yjbR, Uncharacterized protein YjbR in Escherichia coli

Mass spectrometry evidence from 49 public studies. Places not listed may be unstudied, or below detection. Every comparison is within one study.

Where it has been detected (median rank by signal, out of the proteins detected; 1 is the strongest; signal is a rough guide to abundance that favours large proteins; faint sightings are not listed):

- cultured cells (Escherichia coli with Escherichia phage hildybeyeler)	rank 380 of 2400 (1 study)
- biofilm	rank 540 of 2100 (2 studies, 360 to 730)
- cultured cells	rank 790 of 1900 (43 studies, middle half 600 to 960)
- cultured cells (Escherichia coli with Eggerthella lenta)	rank 670 of 1300 (1 study)
- cultured cells (Escherichia coli with Piromyces finnis)	rank 980 of 1600 (1 study)
- cultured cells (Escherichia coli with Escherichia virus T7)	rank 1500 of 2700 (1 study)

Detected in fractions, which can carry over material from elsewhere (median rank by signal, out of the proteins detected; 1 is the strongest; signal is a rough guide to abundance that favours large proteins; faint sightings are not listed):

- cultured cells, insoluble fraction	rank 230 of 2200 (1 study)
- cultured cells, soluble fraction	rank 330 of 2100 (1 study)

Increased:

- Escherichia coli K12 cells recovered from titanium discs after 24 h | nanopillar surface NW-850-5 vs smooth titanium control surface | 1.7× (n=3)
- Escherichia coli K-12 DH5α cells grown in M9LB medium | early stationary phase vs exponential phase | 1.9× (n=3)
- OOPS interphase (protein-RNA adducts) from UV-cross-linked Escherichia coli K-12 DH5α cells grown in M9LB medium | exponential phase vs lag phase | 1.4× (n=3)
- OOPS interphase (protein-RNA adducts) from UV-cross-linked Escherichia coli K-12 DH5α cells grown in M9LB medium | early stationary phase vs exponential phase | 2.2× (n=3)
- Escherichia coli K-12 MG1655 cultures | lon E240K suppressor vs rnpA49 parent, both at 30 C | 1.6× (n=2)
- Escherichia coli K-12 MG1655 cultures | lon E240K suppressor vs rnpA49 parent, both at 40 C | 1.4× (n=2)
- soluble fraction of E. coli delta metC cells grown in minimal medium to stationary phase | Resc4 expression vs natural metC expression | 2.6× (n=3)

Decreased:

- Escherichia coli K-12 MG1655 cells grown in MOPS glucose minimal medium | aerobic vs anaerobic growth, wild type | 2.5× (n=3)
- Escherichia coli K-12 cells growing in LB | 90 min outgrowth vs stationary phase (0 min) | 2× (n=2)
- Escherichia coli K-12 MG1655 cells grown in Gutnick minimal medium and nitrogen-starved for 24 h | hfq deletion vs wild type | 1.6× (n=3)
- Escherichia coli ATCC 25922 grown to early stationary phase in Mueller-Hinton broth | nitroxoline-resistant mutant M7 vs wild type | 1.6× (n=4)
- Escherichia coli BW25113 cells grown anaerobically in LB with nitrate | mnmA deletion vs wild type | 2.1× (n=3)
- formatotrophic engineered Escherichia coli strains carrying a mevalonate pathway plasmid, grown on formate and glucose | K4M-derived strains (cnFDH) vs K4e parent (psFDH), during mevalonate production | 3.3× (n=4)
- Escherichia coli ATCC 25922 cells grown in LB to early stationary phase | corramycin (0.125x MIC) vs DMSO | 2.4× (n=4)
- engineered formatotrophic Escherichia coli K4 strains carrying the mevalonate pathway plasmid | K4M* strain vs K4e parental strain, during mevalonate production | 2.5× (n=4)
- engineered formatotrophic Escherichia coli K4 strains carrying the mevalonate pathway plasmid | evolved K4Me1 vs K4e parental strain, during mevalonate production | 4.3× (n=4)
- engineered formatotrophic Escherichia coli K4 strains carrying the mevalonate pathway plasmid | evolved K4Me2 vs K4e parental strain, during mevalonate production | quantified only in K4e parent (n=4)
- engineered formatotrophic Escherichia coli K4 strains | evolved K4Me1 vs K4e parental strain | 1.6× (n=3)
- engineered formatotrophic Escherichia coli K4 strains | evolved K4Me2 vs K4e parental strain | 2.2× (n=3)
- Escherichia coli BW25113 cells grown in M9 minimal medium | glucose plus casamino acids vs glucose only, wild type | 1.7× (n=3)

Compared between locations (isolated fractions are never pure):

- Escherichia coli K-12 MG1655 cells grown in LB to early stationary phase | Tris/Triton X-100-soluble fraction vs Tris-soluble fraction | quantified only in Tris-soluble (n=3)